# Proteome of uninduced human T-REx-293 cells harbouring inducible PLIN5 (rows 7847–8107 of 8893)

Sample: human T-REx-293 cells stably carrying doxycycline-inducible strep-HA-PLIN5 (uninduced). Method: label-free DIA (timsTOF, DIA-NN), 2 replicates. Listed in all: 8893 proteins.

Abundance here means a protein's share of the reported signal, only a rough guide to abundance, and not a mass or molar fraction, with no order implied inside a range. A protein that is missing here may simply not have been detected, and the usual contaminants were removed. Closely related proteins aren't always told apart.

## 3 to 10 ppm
• AASDH Beta-alanine-activating enzyme [Q4L235]
• ABCC10 ATP-binding cassette sub-family C member 10 [Q5T3U5]
• ABHD5 1-acylglycerol-3-phosphate O-acyltransferase ABHD5 [Q8WTS1]
• ACAD10 Acyl-CoA dehydrogenase family member 10 [Q6JQN1]
• ACTR3B Actin-related protein 3B [Q9P1U1]
• AHI1 Jouberin [Q8N157]
• AJUBA LIM domain-containing protein ajuba [Q96IF1]
• ALMS1 Centrosome-associated protein ALMS1 [Q8TCU4]
• ANGEL1 Protein angel homolog 1 [Q9UNK9]
• ANK1 Ankyrin-1 [P16157]
• ANKRD44 Serine/threonine-protein phosphatase 6 regulatory ankyrin repeat subunit B [Q8N8A2]
• AP5S1 AP-5 complex subunit sigma-1 [Q9NUS5]
• APBA2 Amyloid-beta A4 precursor protein-binding family A member 2 [Q99767]
• ARHGAP28 Rho GTPase-activating protein 28 [Q9P2N2]
• ARHGAP32 Rho GTPase-activating protein 32 [A7KAX9]
• ARHGAP44 Rho GTPase-activating protein 44 [Q17R89]
• ATG14 Beclin 1-associated autophagy-related key regulator [Q6ZNE5]
• ATG4A Cysteine protease ATG4A [Q8WYN0]
• ATXN1 Ataxin-1 [P54253]
• ATXN7L2 Ataxin-7-like protein 2 [Q5T6C5]
• BACH1 Transcription regulator protein BACH1 [O14867]
• BBC3 Bcl-2-binding component 3, isoforms 1/2 [Q9BXH1]
• BCL7A B-cell CLL/lymphoma 7 protein family member A [Q4VC05]
• BCL7B B-cell CLL/lymphoma 7 protein family member B [Q9BQE9]
• BNIP3 BCL2/adenovirus E1B 19 kDa protein-interacting protein 3 [Q12983]
• BNIP3L BCL2/adenovirus E1B 19 kDa protein-interacting protein 3-like [O60238]
• BRMS1 Breast cancer metastasis-suppressor 1 [Q9HCU9]
• BTRC F-box/WD repeat-containing protein 1A [Q9Y297]
• CABLES2 CDK5 and ABL1 enzyme substrate 2 [Q9BTV7]
• CAPG Macrophage-capping protein [P40121]
• CARD8 Caspase recruitment domain-containing protein 8 [Q9Y2G2]
• CCDC102A Coiled-coil domain-containing protein 102A [Q96A19]
• CCDC90B Coiled-coil domain-containing protein 90B, mitochondrial [Q9GZT6]
• CCND2 G1/S-specific cyclin-D2 [P30279]
• CCNG1 Cyclin-G1 [P51959]
• CD302 CD302 antigen [Q8IX05]
• CD99L2 CD99 antigen-like protein 2 [Q8TCZ2]
• CDC14A Dual specificity protein phosphatase CDC14A [Q9UNH5]
• CDC42EP3 Cdc42 effector protein 3 [Q9UKI2]
• CDIN1 CDAN1-interacting nuclease 1 [Q9Y2V0]
• CELSR1 Cadherin EGF LAG seven-pass G-type receptor 1 [Q9NYQ6]
• CEP162 Centrosomal protein of 162 kDa [Q5TB80]
• CLCN5 H(+)/Cl(-) exchange transporter 5 [P51795]
• CMIP C-Maf-inducing protein [Q8IY22]
• CORO2A Coronin-2A [Q92828]
• CTIF CBP80/20-dependent translation initiation factor [O43310]
• CTTNBP2 Cortactin-binding protein 2 [Q8WZ74]
• CXCR4 C-X-C chemokine receptor type 4 [P61073]
• CYP2U1 Cytochrome P450 2U1 [Q7Z449]
• DDX60 Probable ATP-dependent RNA helicase DDX60 [Q8IY21]
• DEF6 Differentially expressed in FDCP 6 homolog [Q9H4E7]
• DENND2B DENN domain-containing protein 2B [P78524]
• DIP2A Disco-interacting protein 2 homolog A [Q14689]
• DIXDC1 Dixin [Q155Q3]
• DOCK2 Dedicator of cytokinesis protein 2 [Q92608]
• DPF1 Zinc finger protein neuro-d4 [Q92782]
• E2F1 Transcription factor E2F1 [Q01094]
• EDARADD Ectodysplasin-A receptor-associated adapter protein [Q8WWZ3]
• EIF2AK1 Eukaryotic translation initiation factor 2-alpha kinase 1 [Q9BQI3]
• ELL2 RNA polymerase II elongation factor ELL2 [O00472]
• ELMO1 Engulfment and cell motility protein 1 [Q92556]
• ELOVL1 Very long chain fatty acid elongase 1 [Q9BW60]
• EPB41L4B Band 4.1-like protein 4B [Q9H329]
• FAM193B Protein FAM193B [Q96PV7]
• FANCB Fanconi anemia group B protein [Q8NB91]
• FANCF Fanconi anemia group F protein [Q9NPI8]
• FANCM Fanconi anemia group M protein [Q8IYD8]
• FAT1 Protocadherin Fat 1 [Q14517]
• FBH1 F-box DNA helicase 1 [Q8NFZ0]
• FBXL3 F-box/LRR-repeat protein 3 [Q9UKT7]
• FERMT1 Fermitin family homolog 1 [Q9BQL6]
• FGD1 FYVE, RhoGEF and PH domain-containing protein 1 [P98174]
• FHIP2B FHF complex subunit HOOK-interacting protein 2B [Q86V87]
• FKTN Ribitol-5-phosphate transferase FKTN [O75072]
• FRMD6 FERM domain-containing protein 6 [Q96NE9]
• FRRS1 Ferric-chelate reductase 1 [Q6ZNA5]
• FRS2 Fibroblast growth factor receptor substrate 2 [Q8WU20]
• GJC1 Gap junction gamma-1 protein [P36383]
• GSDME Gasdermin-E [O60443]
• HAPSTR1 HUWE1-associated protein modifying stress responses 1 [Q14CZ0]
• HECW2 E3 ubiquitin-protein ligase HECW2 [Q9P2P5]
• HELZ2 3'-5' exoribonuclease HELZ2 [Q9BYK8]
• HEMGN Hemogen [Q9BXL5]
• HLA-DRB1 HLA class II histocompatibility antigen, DRB1 beta chain [P01911]
• HNMT Histamine N-methyltransferase [P50135]
• IFIH1 Interferon-induced helicase C domain-containing protein 1 [Q9BYX4]
• IFT70B Intraflagellar transport protein 70B [Q8N4P2]
• IL1A Interleukin-1 alpha [P01583]
• ILRUN Protein ILRUN [Q9H6K1]
• IMMP2L Mitochondrial inner membrane protease subunit 2 [Q96T52]
• IMPA2 Inositol monophosphatase 2 [O14732]
• INO80B INO80 complex subunit B [Q9C086]
• IPPK Inositol-pentakisphosphate 2-kinase [Q9H8X2]
• JOSD1 Josephin-1 [Q15040]
• KCTD17 BTB/POZ domain-containing protein KCTD17 [Q8N5Z5]
• KHNYN Protein KHNYN [O15037]
• KIF16B Kinesin-like protein KIF16B [Q96L93]
• KLF4 Krueppel-like factor 4 [O43474]
• KLHL20 Kelch-like protein 20 [Q9Y2M5]
• LCP1 Plastin-2 [P13796]
• LIFR Leukemia inhibitory factor receptor [P42702]
• LMO4 LIM domain transcription factor LMO4 [P61968]
• LRR1 Leucine-rich repeat protein 1 [Q96L50]
• LRRC28 Leucine-rich repeat-containing protein 28 [Q86X40]
• LRRC45 Leucine-rich repeat-containing protein 45 [Q96CN5]
• LTO1 Protein LTO1 homolog [Q8WV07]
• MAP3K5 Mitogen-activated protein kinase kinase kinase 5 [Q99683]
• MBOAT1 Membrane-bound glycerophospholipid O-acyltransferase 1 [Q6ZNC8]
• MCM9 DNA helicase MCM9 [Q9NXL9]
• MDM2 E3 ubiquitin-protein ligase Mdm2 [Q00987]
• MED10 Mediator of RNA polymerase II transcription subunit 10 [Q9BTT4]
• MED9 Mediator of RNA polymerase II transcription subunit 9 [Q9NWA0]
• MEX3C RNA-binding E3 ubiquitin-protein ligase MEX3C [Q5U5Q3]
• MGAT4A Alpha-1,3-mannosyl-glycoprotein 4-beta-N-acetylglucosaminyltransferase A [Q9UM21]
• MGAT5 Alpha-1,6-mannosylglycoprotein 6-beta-N-acetylglucosaminyltransferase A [Q09328]
• MIGA2 Mitoguardin 2 [Q7L4E1]
• MLH3 DNA mismatch repair protein Mlh3 [Q9UHC1]
• MMADHC Cobalamin trafficking protein CblD [Q9H3L0]
• MORC4 MORC family CW-type zinc finger protein 4 [Q8TE76]
• MRFAP1L2 MORF4 family associated protein 1 like 2 [B2RBV5]
• MSANTD4 Myb/SANT-like DNA-binding domain-containing protein 4 [Q8NCY6]
• MTERF2 Transcription termination factor 2, mitochondrial [Q49AM1]
• MUTYH Adenine DNA glycosylase [Q9UIF7]
• NAB1 NGFI-A-binding protein 1 [Q13506]
• NACC2 Nucleus accumbens-associated protein 2 [Q96BF6]
• NDFIP1 NEDD4 family-interacting protein 1 [Q9BT67]
• NEK2 Serine/threonine-protein kinase Nek2 [P51955]
• NFATC4 Nuclear factor of activated T-cells, cytoplasmic 4 [Q14934]
• NID2 Nidogen-2 [Q14112]
• ODF2L Protein BCAP [Q9ULJ1]
• OGG1 N-glycosylase/DNA lyase [O15527]
• OSER1 Oxidative stress-responsive serine-rich protein 1 [Q9NX31]
• P2RX4 P2X purinoceptor 4 [Q99571]
• PACS2 Phosphofurin acidic cluster sorting protein 2 [Q86VP3]
• PARVB Beta-parvin [Q9HBI1]
• PBLD Phenazine biosynthesis-like domain-containing protein [P30039]
• PCGF2 Polycomb group RING finger protein 2 [P35227]
• PDE10A cAMP and cAMP-inhibited cGMP 3',5'-cyclic phosphodiesterase 10A [Q9Y233]
• PDE8A High affinity cAMP-specific and IBMX-insensitive 3',5'-cyclic phosphodiesterase 8A [O60658]
• PIK3CB Phosphatidylinositol 4,5-bisphosphate 3-kinase catalytic subunit beta isoform [P42338]
• PLD2 Phospholipase D2 [O14939]
• PLEKHG1 Pleckstrin homology domain-containing family G member 1 [Q9ULL1]
• PLEKHM3 Pleckstrin homology domain-containing family M member 3 [Q6ZWE6]
• POLM DNA-directed DNA/RNA polymerase mu [Q9NP87]
• PPDPF Pancreatic progenitor cell differentiation and proliferation factor [Q9H3Y8]
• PPM1D Protein phosphatase 1D [O15297]
• PPP1R15B Protein phosphatase 1 regulatory subunit 15B [Q5SWA1]
• PPP1R18 Phostensin [Q6NYC8]
• PRR14 Proline-rich protein 14 [Q9BWN1]
• PRR36 Proline-rich protein 36 [Q9H6K5]
• PTPRJ Receptor-type tyrosine-protein phosphatase eta [Q12913]
• PWWP3A PWWP domain-containing DNA repair factor 3A [Q2TAK8]
• QPCT Glutaminyl-peptide cyclotransferase [Q16769]
• RAB30 Ras-related protein Rab-30 [Q15771]
• RABAC1 Prenylated Rab acceptor protein 1 [Q9UI14]
• RASA2 Ras GTPase-activating protein 2 [Q15283]
• RASSF2 Ras association domain-containing protein 2 [P50749]
• RASSF7 Ras association domain-containing protein 7 [Q02833]
• RBL2 Retinoblastoma-like protein 2 [Q08999]
• RBP7 Retinoid-binding protein 7 [Q96R05]
• REXO5 RNA exonuclease 5 [Q96IC2]
• RFESD Rieske domain-containing protein [Q8TAC1]
• RIC1 Guanine nucleotide exchange factor subunit RIC1 [Q4ADV7]
• RILPL2 RILP-like protein 2 [Q969X0]
• RIMS4 Regulating synaptic membrane exocytosis protein 4 [Q9H426]
• RINL Ras and Rab interactor-like protein [Q6ZS11]
• RNASEH1 Ribonuclease H1 [O60930]
• RNF166 E3 ubiquitin-protein ligase RNF166 [Q96A37]
• RNF31 E3 ubiquitin-protein ligase RNF31 [Q96EP0]
• RNF4 E3 ubiquitin-protein ligase RNF4 [P78317]
• ROR1 Inactive tyrosine-protein kinase transmembrane receptor ROR1 [Q01973]
• RPL22L1 Ribosomal protein eL22-like [Q6P5R6]
• RUSC2 AP-4 complex accessory subunit RUSC2 [Q8N2Y8]
• SAMD4A Protein Smaug homolog 1 [Q9UPU9]
• SASH1 SAM and SH3 domain-containing protein 1 [O94885]
• SCAND1 SCAN domain-containing protein 1 [P57086]
• SCLT1 Sodium channel and clathrin linker 1 [Q96NL6]
• SEMA4C Semaphorin-4C [Q9C0C4]
• SERAC1 Protein SERAC1 [Q96JX3]
• SERPINE2 Glia-derived nexin [P07093]
• SETD5 Histone-lysine N-methyltransferase SETD5 [Q9C0A6]
• SFMBT1 Scm-like with four MBT domains protein 1 [Q9UHJ3]
• SFR1 Swi5-dependent recombination DNA repair protein 1 homolog [Q86XK3]
• SGCE Epsilon-sarcoglycan [O43556]
• SH3BGR SH3 domain-binding glutamic acid-rich protein [P55822]
• SHQ1 Protein SHQ1 homolog [Q6PI26]
• SIX4 Homeobox protein SIX4 [Q9UIU6]
• SKAP2 Src kinase-associated phosphoprotein 2 [O75563]
• SLC2A6 Solute carrier family 2, facilitated glucose transporter member 6 [Q9UGQ3]
• SLC35C2 Solute carrier family 35 member C2 [Q9NQQ7]
• SLC35G2 Solute carrier family 35 member G2 [Q8TBE7]
• SLC39A7 Zinc transporter SLC39A7 [Q92504]
• SLC43A1 Large neutral amino acids transporter small subunit 3 [O75387]
• SLC44A2 Choline transporter-like protein 2 [Q8IWA5]
• SLC49A4 Solute carrier family 49 member 4 [Q96SL1]
• SLC67A1 Solute carrier family 67 member A1 [Q96BI1]
• SLC6A9 Sodium- and chloride-dependent glycine transporter 1 [P48067]
• SMARCD3 SWI/SNF-related matrix-associated actin-dependent regulator of chromatin subfamily D member 3 [Q6STE5]
• SMPD2 Sphingomyelin phosphodiesterase 2 [O60906]
• SMURF2 E3 ubiquitin-protein ligase SMURF2 [Q9HAU4]
• SORBS2 Sorbin and SH3 domain-containing protein 2 [O94875]
• SPATA31C1 Spermatogenesis-associated protein 31C1 [P0DKV0]
• SPG11 Spatacsin [Q96JI7]
• SPPL3 Signal peptide peptidase-like 3 [Q8TCT6]
• SS18L1 Calcium-responsive transactivator [O75177]
• ST3GAL2 CMP-N-acetylneuraminate-beta-galactosamide-alpha-2,3-sialyltransferase 2 [Q16842]
• STN1 CST complex subunit STN1 [Q9H668]
• SYTL4 Synaptotagmin-like protein 4 [Q96C24]
• TAFAZZIN Tafazzin [Q16635]
• TBC1D12 TBC1 domain family member 12 [O60347]
• TC2N Tandem C2 domains nuclear protein [Q8N9U0]
• TEDC2 Tubulin epsilon and delta complex protein 2 [Q7L2K0]
• TGFB1I1 Transforming growth factor beta-1-induced transcript 1 protein [O43294]
• TIGD1 Tigger transposable element-derived protein 1 [Q96MW7]
• TIGD2 Tigger transposable element-derived protein 2 [Q4W5G0]
• TLCD1 TLC domain-containing protein 1 [Q96CP7]
• TMBIM1 Protein lifeguard 3 [Q969X1]
• TMEM120A Transmembrane protein 120A [Q9BXJ8]
• TMEM131L Transmembrane protein 131-like [A2VDJ0]
• TMEM163 Transmembrane protein 163 [Q8TC26]
• TMEM181 Transmembrane protein 181 [Q9P2C4]
• TMEM260 Protein O-mannosyl-transferase TMEM260 [Q9NX78]
• TMSB4X Thymosin beta-4 [P62328]
• TOB2 Protein Tob2 [Q14106]
• TPCN1 Two pore channel protein 1 [Q9ULQ1]
• TRAM2 Translocating chain-associated membrane protein 2 [Q15035]
• TRMT2B tRNA (uracil-5-)-methyltransferase homolog B [Q96GJ1]
• TSPAN9 Tetraspanin-9 [O75954]
• TTC32 Tetratricopeptide repeat protein 32 [Q5I0X7]
• TTLL5 Tubulin polyglutamylase TTLL5 [Q6EMB2]
• TXNDC11 Thioredoxin domain-containing protein 11 [Q6PKC3]
• UBN1 Ubinuclein-1 [Q9NPG3]
• UBTD2 Ubiquitin domain-containing protein 2 [Q8WUN7]
• UBXN10 UBX domain-containing protein 10 [Q96LJ8]
• USP25 Ubiquitin carboxyl-terminal hydrolase 25 [Q9UHP3]
• USP37 Ubiquitin carboxyl-terminal hydrolase 37 [Q86T82]
• VCAN Versican core protein [P13611]
• VPS13B Intermembrane lipid transfer protein VPS13B [Q7Z7G8]
• WDR25 WD repeat-containing protein 25 [Q64LD2]
• WWTR1 WW domain-containing transcription regulator protein 1 [Q9GZV5]
• YDJC Carbohydrate deacetylase [A8MPS7]
• ZBED4 Zinc finger BED domain-containing protein 4 [O75132]
• ZBTB1 Zinc finger and BTB domain-containing protein 1 [Q9Y2K1]
• ZBTB14 Zinc finger and BTB domain-containing protein 14 [O43829]
• ZBTB2 Zinc finger and BTB domain-containing protein 2 [Q8N680]
• ZCCHC2 Zinc finger CCHC domain-containing protein 2 [Q9C0B9]
• ZFHX3 Zinc finger homeobox protein 3 [Q15911]
• ZFPM1 Zinc finger protein ZFPM1 [Q8IX07]
• ZMYM5 Zinc finger MYM-type protein 5 [Q9UJ78]
• ZNF121 Zinc finger protein 121 [P58317]
• ZNF142 Zinc finger protein 142 [P52746]
• ZNF234 Zinc finger protein 234 [Q14588]
• ZNF268 Zinc finger protein 268 [Q14587]
• ZNF274 Neurotrophin receptor-interacting factor homolog [Q96GC6]
• ZNF302 Zinc finger protein 302 [Q9NR11]
• ZNF614 Zinc finger protein 614 [Q8N883]
• ZNF658 Zinc finger protein 658 [Q5TYW1]
• ZNF773 Zinc finger protein 773 [Q6PK81]
• ZNF780A Zinc finger protein 780A [O75290]
• ZNF865 Zinc finger protein 865 [P0CJ78]
• ZYG11A Protein zyg-11 homolog A [Q6WRX3]